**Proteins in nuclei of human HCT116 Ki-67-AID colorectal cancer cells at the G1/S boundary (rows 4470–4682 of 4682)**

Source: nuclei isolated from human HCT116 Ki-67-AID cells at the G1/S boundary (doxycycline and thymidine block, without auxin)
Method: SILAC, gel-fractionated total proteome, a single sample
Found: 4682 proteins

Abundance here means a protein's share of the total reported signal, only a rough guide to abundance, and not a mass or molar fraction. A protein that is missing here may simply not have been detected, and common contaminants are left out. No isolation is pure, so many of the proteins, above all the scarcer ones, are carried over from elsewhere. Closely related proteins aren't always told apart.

| Gene | Protein id | Description | Share (ppm) |
| --- | --- | --- | --- |
| UFM1 | P61960 | Ubiquitin-fold modifier 1 | 1.3 |
| SPPL2A | Q8TCT8 | Signal peptide peptidase-like 2A | 1.3 |
| PPIL3 | Q9H2H8 | Peptidyl-prolyl cis-trans isomerase-like 3 | 1.3 |
| PDCD2L | Q9BRP1 | Programmed cell death protein 2-like | 1.3 |
| CRK | P46108 | Adapter molecule crk | 1.3 |
| PSMG2 | Q969U7 | Proteasome assembly chaperone 2 | 1.3 |
| GMIP | Q9P107 | GEM-interacting protein | 1.2 |
| TNRC18 | O15417 | Trinucleotide repeat-containing gene 18 protein | 1.2 |
| CC2D1A | Q6P1N0 | Coiled-coil and C2 domain-containing protein 1A | 1.2 |
| PAWR | Q96IZ0 | PRKC apoptosis WT1 regulator protein | 1.2 |
| VPS26B | Q4G0F5 | Vacuolar protein sorting-associated protein 26B | 1.2 |
| TBK1 | Q9UHD2 | Serine/threonine-protein kinase TBK1 | 1.2 |
| AASS | Q9UDR5 | Alpha-aminoadipic semialdehyde synthase, mitochondrial | 1.2 |
| POLR1G | O15446 | DNA-directed RNA polymerase I subunit RPA34 | 1.2 |
| ANO10 | Q9NW15 | Anoctamin-10 | 1.2 |
| MACO1 | Q8N5G2 | Macoilin | 1.2 |
| ETNK1 | Q9HBU6 | Ethanolamine kinase 1 | 1.2 |
| ADGRL1 | O94910 | Adhesion G protein-coupled receptor L1 | 1.2 |
| EPDR1 | Q9UM22 | Mammalian ependymin-related protein 1 | 1.2 |
| NTSR1 | P30989 | Neurotensin receptor type 1 | 1.2 |
| MEGF8 | Q7Z7M0 | Multiple epidermal growth factor-like domains protein 8 | 1.2 |
| UCHL3 | P15374 | Ubiquitin carboxyl-terminal hydrolase isozyme L3 | 1.2 |
| KIF23 | Q02241 | Kinesin-like protein KIF23 | 1.2 |
| SLC25A21 | Q9BQT8 | Mitochondrial 2-oxodicarboxylate carrier | 1.2 |
| PLEKHA1 | Q9HB21 | Pleckstrin homology domain-containing family A member 1 | 1.2 |
| CHD9 | Q3L8U1 | Chromodomain-helicase-DNA-binding protein 9 | 1.2 |
| RPA3 | P35244 | Replication protein A 14 kDa subunit | 1.2 |
| TNIK | Q9UKE5 | TRAF2 and NCK-interacting protein kinase | 1.2 |
| DICER1 | Q9UPY3 | Endoribonuclease Dicer | 1.1 |
| CHMP4C | Q96CF2 | Charged multivesicular body protein 4c | 1.1 |
| CDK2AP1/CDK2AP2 | O14519 | Cyclin-dependent kinase 2-associated protein 1 | 1.1 |
| MGMT | P16455 | Methylated-DNA--protein-cysteine methyltransferase | 1.1 |
| B3GAT3 | O94766 | Galactosylgalactosylxylosylprotein 3-beta-glucuronosyltransferase 3 | 1.1 |
| STEEP1 | Q9H5V9 | STING ER exit protein | 1.1 |
| ADCY9 | O60503 | Adenylate cyclase type 9 | 1.1 |
| GTPBP6 | O43824 | Putative GTP-binding protein 6 | 1.1 |
| SHKBP1 | Q8TBC3 | SH3KBP1-binding protein 1 | 1.1 |
| STXBP5 | Q5T5C0 | Syntaxin-binding protein 5 | 1.1 |
| GCA | P28676 | Grancalcin | 1.1 |
| JPT1 | Q9UK76 | Jupiter microtubule associated homolog 1 | 1.1 |
| ABR | Q12979 | Active breakpoint cluster region-related protein | 1.1 |
| CEBPB | P17676 | CCAAT/enhancer-binding protein beta | 1.1 |
| ABHD17A/ABHD17C | Q96GS6 | Alpha/beta hydrolase domain-containing protein 17A | 1.1 |
| CCDC59 | Q9P031 | Thyroid transcription factor 1-associated protein 26 | 1.1 |
| SNX5 | Q9Y5X3 | Sorting nexin-5 | 1.1 |
| MAD2L1BP | Q15013 | MAD2L1-binding protein | 1.1 |
| BAD | Q92934 | Bcl2-associated agonist of cell death | 1.1 |
| ZFYVE26 | Q68DK2 | Zinc finger FYVE domain-containing protein 26 | 1.1 |
| BSCL2 | Q96G97 | Seipin | 1.1 |
| ELOC | Q15369 | Elongin-C | 1.1 |
| SUMF1 | Q8NBK3 | Formylglycine-generating enzyme | 1 |
| YAP1 | P46937 | Transcriptional coactivator YAP1 | 1 |
| CHD5 | Q8TDI0 | Chromodomain-helicase-DNA-binding protein 5 | 1 |
| PEX1 | O43933 | Peroxisomal ATPase PEX1 | 1 |
| MED28 | Q9H204 | Mediator of RNA polymerase II transcription subunit 28 | 1 |
| BRPF1 | P55201 | Peregrin | 1 |
| MSRB2 | Q9Y3D2 | Methionine-R-sulfoxide reductase B2, mitochondrial | 1 |
| ARHGAP20 | Q9P2F6 | Rho GTPase-activating protein 20 | 1 |
| ARID4B | Q4LE39 | AT-rich interactive domain-containing protein 4B | 1 |
| USP18 | Q9UMW8 | Ubl carboxyl-terminal hydrolase 18 | 1 |
| OSBPL6 | Q9BZF3 | Oxysterol-binding protein-related protein 6 | 0.99 |
| CYP20A1 | Q6UW02 | Cytochrome P450 20A1 | 0.97 |
| ADI1 | Q9BV57 | Acireductone dioxygenase | 0.96 |
| FGFR1OP2 | Q9NVK5 | FGFR1 oncogene partner 2 | 0.95 |
| NOMO1 | Q15155 | BOS complex subunit NOMO1 | 0.95 |
| FXN | Q16595 | Frataxin, mitochondrial | 0.94 |
| PTPN13 | Q12923 | Tyrosine-protein phosphatase non-receptor type 13 | 0.94 |
| CPSF4 | O95639 | Cleavage and polyadenylation specificity factor subunit 4 | 0.94 |
| ABCA2 | Q9BZC7 | ATP-binding cassette sub-family A member 2 | 0.94 |
| KIF20B | Q96Q89 | Kinesin-like protein KIF20B | 0.93 |
| DSCC1 | Q9BVC3 | Sister chromatid cohesion protein DCC1 | 0.93 |
| KCTD5/KCTD2 | Q9NXV2 | BTB/POZ domain-containing protein KCTD5 | 0.93 |
| PLPBP | O94903 | Pyridoxal phosphate homeostasis protein | 0.92 |
| TMEM38A | Q9H6F2 | Trimeric intracellular cation channel type A | 0.91 |
| SUGP2 | Q8IX01 | SURP and G-patch domain-containing protein 2 | 0.91 |
| HMG20A | Q9NP66 | High mobility group protein 20A | 0.91 |
| UBE2H | P62256 | Ubiquitin-conjugating enzyme E2 H | 0.89 |
| FAM114A2 | Q9NRY5 | Protein FAM114A2 | 0.89 |
| GPR180 | Q86V85 | Integral membrane protein GPR180 | 0.89 |
| TMEM129 | A0AVI4 | E3 ubiquitin-protein ligase TM129 | 0.88 |
| POP4 | O95707 | Ribonuclease P protein subunit p29 | 0.88 |
| AKAP11 | Q9UKA4 | A-kinase anchor protein 11 | 0.87 |
| BUD23 | O43709 | 18S rRNA (guanine-N(7))-methyltransferase | 0.86 |
| GCH1 | P30793 | GTP cyclohydrolase 1 | 0.86 |
| C2CD2L | O14523 | Phospholipid transfer protein C2CD2L | 0.85 |
| PDK2 | Q15119 | [Pyruvate dehydrogenase (acetyl-transferring)] kinase isozyme 2, mitochondrial | 0.85 |
| TPM1 | P09493 | Tropomyosin alpha-1 chain | 0.84 |
| DBR1 | Q9UK59 | Lariat debranching enzyme | 0.84 |
| ZDHHC20 | Q5W0Z9 | Palmitoyltransferase ZDHHC20 | 0.83 |
| CLN8 | Q9UBY8 | Protein CLN8 | 0.82 |
| WASHC2C/WASHC2A | Q9Y4E1 | WASH complex subunit 2C | 0.82 |
| TSC2 | P49815 | Tuberin | 0.82 |
| FYTTD1 | Q96QD9 | UAP56-interacting factor | 0.82 |
| UBXN6 | Q9BZV1 | UBX domain-containing protein 6 | 0.8 |
| SORBS3 | O60504 | Vinexin | 0.79 |
| VAV2 | P52735 | Guanine nucleotide exchange factor VAV2 | 0.79 |
| RNFT1 | Q5M7Z0 | E3 ubiquitin-protein ligase RNFT1 | 0.78 |
| CMC2 | Q9NRP2 | COX assembly mitochondrial protein 2 homolog | 0.77 |
| NKIRAS2 | Q9NYR9 | NF-kappa-B inhibitor-interacting Ras-like protein 2 | 0.77 |
| ARHGAP26 | Q9UNA1 | Rho GTPase-activating protein 26 | 0.77 |
| LYRM4 | Q9HD34 | LYR motif-containing protein 4 | 0.76 |
| HDAC6 | Q9UBN7 | Protein deacetylase HDAC6 | 0.75 |
| CIZ1 | Q9ULV3 | Cip1-interacting zinc finger protein | 0.75 |
| GCSH | P23434 | Glycine cleavage system H protein, mitochondrial | 0.74 |
| PYM1 | Q9BRP8 | Partner of Y14 and mago | 0.73 |
| POLB | P06746 | DNA polymerase beta | 0.73 |
| TMEM128 | Q5BJH2 | Transmembrane protein 128 | 0.72 |
| CAMSAP3 | Q9P1Y5 | Calmodulin-regulated spectrin-associated protein 3 | 0.71 |
| H2AC14/H2AC12/H2AJ/… | Q99878 | Histone H2A type 1-J | 0.71 |
| CHD3 | Q12873 | Chromodomain-helicase-DNA-binding protein 3 | 0.71 |
| SRPK2 | P78362 | SRSF protein kinase 2 | 0.69 |
| MRFAP1/MRFAP1L1 | Q9Y605 | MORF4 family-associated protein 1 | 0.69 |
| B4GALT3 | O60512 | Beta-1,4-galactosyltransferase 3 | 0.68 |
| SRA1 | Q9HD15 | Steroid receptor RNA activator 1 | 0.68 |
| TRAPPC11 | Q7Z392 | Trafficking protein particle complex subunit 11 | 0.66 |
| TBC1D5 | Q92609 | TBC1 domain family member 5 | 0.65 |
| SEPTIN6 | Q14141 | Septin-6 | 0.65 |
| C11orf68 | Q9H3H3 | UPF0696 protein C11orf68 | 0.64 |
| NHLRC2 | Q8NBF2 | NHL repeat-containing protein 2 | 0.64 |
| SMAD2/SMAD3/SMAD9 | Q15796 | Mothers against decapentaplegic homolog 2 | 0.63 |
| TAF9B | Q9HBM6 | Transcription initiation factor TFIID subunit 9B | 0.62 |
| ATG7 | O95352 | Ubiquitin-like modifier-activating enzyme ATG7 | 0.61 |
| PFDN6 | O15212 | Prefoldin subunit 6 | 0.61 |
| TMEM168 | Q9H0V1 | Transmembrane protein 168 | 0.6 |
| CTC1 | Q2NKJ3 | CST complex subunit CTC1 | 0.59 |
| SLC35A2 | P78381 | UDP-galactose translocator | 0.59 |
| CST3 | P01034 | Cystatin-C | 0.59 |
| CALCOCO2 | Q13137 | Calcium-binding and coiled-coil domain-containing protein 2 | 0.58 |
| NDUFB3 | O43676 | NADH dehydrogenase [ubiquinone] 1 beta subcomplex subunit 3 | 0.58 |
| PEX12 | O00623 | Peroxisome assembly protein 12 | 0.57 |
| NDUFA4 | O00483 | Cytochrome c oxidase subunit NDUFA4 | 0.57 |
| COX6C | P09669 | Cytochrome c oxidase subunit 6C | 0.57 |
| OARD1 | Q9Y530 | ADP-ribose glycohydrolase OARD1 | 0.55 |
| HMGN1 | P05114 | Non-histone chromosomal protein HMG-14 | 0.55 |
| TMEM167A | Q8TBQ9 | Protein kish-A | 0.55 |
| PRAG1 | Q86YV5 | Inactive tyrosine-protein kinase PRAG1 | 0.53 |
| FDX1 | P10109 | Adrenodoxin, mitochondrial | 0.52 |
| WRAP73 | Q9P2S5 | WD repeat-containing protein WRAP73 | 0.52 |
| MON2 | Q7Z3U7 | Protein MON2 homolog | 0.51 |
| DESI2 | Q9BSY9 | Deubiquitinase DESI2 | 0.51 |
| CRYZL1 | O95825 | Quinone oxidoreductase-like protein 1 | 0.5 |
| LCOR | Q96JN0 | Ligand-dependent corepressor | 0.5 |
| UBE2L6 | O14933 | Ubiquitin/ISG15-conjugating enzyme E2 L6 | 0.5 |
| RIGI | O95786 | Antiviral innate immune response receptor RIG-I | 0.49 |
| SERINC1 | Q9NRX5 | Serine incorporator 1 | 0.49 |
| DDX59 | Q5T1V6 | Probable ATP-dependent RNA helicase DDX59 | 0.49 |
| HSPG2 | P98160 | Basement membrane-specific heparan sulfate proteoglycan core protein | 0.48 |
| COX7A2L | O14548 | Cytochrome c oxidase subunit 7A2-like, mitochondrial | 0.47 |
| DNAJB6 | O75190 | DnaJ homolog subfamily B member 6 | 0.47 |
| EXTL3 | O43909 | Exostosin-like 3 | 0.47 |
| TBCB | Q99426 | Tubulin-folding cofactor B | 0.46 |
| PRPSAP1 | Q14558 | Phosphoribosyl pyrophosphate synthase-associated protein 1 | 0.46 |
| LYRM2 | Q9NU23 | LYR motif-containing protein 2 | 0.46 |
| IRF9 | Q00978 | Interferon regulatory factor 9 | 0.46 |
| TMBIM6 | P55061 | Bax inhibitor 1 | 0.44 |
| CENPN | Q96H22 | Centromere protein N | 0.44 |
| ROMO1 | P60602 | Reactive oxygen species modulator 1 | 0.44 |
| ZGPAT | Q8N5A5 | Zinc finger CCCH-type with G patch domain-containing protein | 0.43 |
| JPT2 | Q9H910 | Jupiter microtubule associated homolog 2 | 0.43 |
| RALGAPA1 | Q6GYQ0 | Ral GTPase-activating protein subunit alpha-1 | 0.42 |
| MTPN | P58546 | Myotrophin | 0.42 |
| CA2 | P00918 | Carbonic anhydrase 2 | 0.42 |
| HAUS3 | Q68CZ6 | HAUS augmin-like complex subunit 3 | 0.41 |
| MYO10 | Q9HD67 | Unconventional myosin-X | 0.4 |
| RHOB | P62745 | Rho-related GTP-binding protein RhoB | 0.4 |
| POLE3 | Q9NRF9 | DNA polymerase epsilon subunit 3 | 0.4 |
| SLC35D2 | Q76EJ3 | Nucleotide sugar transporter SLC35D2 | 0.39 |
| SETD2 | Q9BYW2 | Histone-lysine N-methyltransferase SETD2 | 0.39 |
| RB1CC1 | Q8TDY2 | RB1-inducible coiled-coil protein 1 | 0.38 |
| SPAG1 | Q07617 | Sperm-associated antigen 1 | 0.38 |
| MFSD12 | Q6NUT3 | Major facilitator superfamily domain-containing protein 12 | 0.37 |
| VWDE | Q8N2E2 | von Willebrand factor D and EGF domain-containing protein | 0.36 |
| ANP32B | Q92688 | Acidic leucine-rich nuclear phosphoprotein 32 family member B | 0.36 |
| DNTTIP1 | Q9H147 | Deoxynucleotidyltransferase terminal-interacting protein 1 | 0.35 |
| UQCC4 | Q4G0I0 | Ubiquinol-cytochrome c reductase complex assembly factor 4 | 0.34 |
| H1-4/H1-3 | P10412 | Histone H1.4 | 0.33 |
| SPTY2D1 | Q68D10 | Protein SPT2 homolog | 0.33 |
| IBTK | Q9P2D0 | Inhibitor of Bruton tyrosine kinase | 0.32 |
| GULP1 | Q9UBP9 | PTB domain-containing engulfment adapter protein 1 | 0.32 |
| SLC30A9 | Q6PML9 | Proton-coupled zinc antiporter SLC30A9, mitochondrial | 0.3 |
| BRD8 | Q9H0E9 | Bromodomain-containing protein 8 | 0.29 |
| ARHGAP35 | Q9NRY4 | Rho GTPase-activating protein 35 | 0.29 |
| FADS1 | O60427 | Acyl-CoA (8-3)-desaturase | 0.29 |
| TGOLN2 | O43493 | Trans-Golgi network integral membrane protein 2 | 0.27 |
| DUOX1 | Q9NRD9 | Dual oxidase 1 | 0.27 |
| OSTF1 | Q92882 | Osteoclast-stimulating factor 1 | 0.26 |
| ATXN10 | Q9UBB4 | Ataxin-10 | 0.26 |
| SLC50A1 | Q9BRV3 | Sugar transporter SWEET1 | 0.25 |
| TBCD | Q9BTW9 | Tubulin-specific chaperone D | 0.24 |
| TRPM7 | Q96QT4 | Transient receptor potential cation channel subfamily M member 7 | 0.24 |
| OVOL1 | O14753 | Putative transcription factor Ovo-like 1 | 0.23 |
| POLR2J/POLR2J3/POLR2J2 | P52435 | DNA-directed RNA polymerase II subunit RPB11-a | 0.23 |
| MBNL2 | Q5VZF2 | Muscleblind-like protein 2 | 0.2 |
| ATP13A2 | Q9NQ11 | Polyamine-transporting ATPase 13A2 | 0.2 |
| NUDCD2 | Q8WVJ2 | NudC domain-containing protein 2 | 0.19 |
| TMEM184B | Q9Y519 | Transmembrane protein 184B | 0.19 |
| ATP7B | P35670 | Copper-transporting ATPase 2 | 0.19 |
| UBL5 | Q9BZL1 | Ubiquitin-like protein 5 | 0.18 |
| CCDC71 | Q8IV32 | Coiled-coil domain-containing protein 71 | 0.18 |
| GGACT | Q9BVM4 | Gamma-glutamylaminecyclotransferase | 0.18 |
| CRELD1 | Q96HD1 | Protein disulfide isomerase CRELD1 | 0.18 |
| SDHAF2 | Q9NX18 | Succinate dehydrogenase assembly factor 2, mitochondrial | 0.17 |
| TPMT | P51580 | Thiopurine S-methyltransferase | 0.17 |
| FAM184A | Q8NB25 | Protein FAM184A | 0.14 |
| SLC2A8 | Q9NY64 | Solute carrier family 2, facilitated glucose transporter member 8 | 0.14 |
| LRP6 | O75581 | Low-density lipoprotein receptor-related protein 6 | 0.14 |
| ABCC10 | Q5T3U5 | ATP-binding cassette sub-family C member 10 | 0.14 |
| KIF11 | P52732 | Kinesin-like protein KIF11 | 0.12 |
| S100A8 | P05109 | Protein S100-A8 | 0.11 |
| CHORDC1 | Q9UHD1 | Cysteine and histidine-rich domain-containing protein 1 | 0.094 |
| BORCS5 | Q969J3 | BLOC-1-related complex subunit 5 | 0.078 |
| GSDMA | Q96QA5 | Gasdermin-A | 0.069 |
| PNKD | Q8N490 | Probable thioesterase PNKD | 0.035 |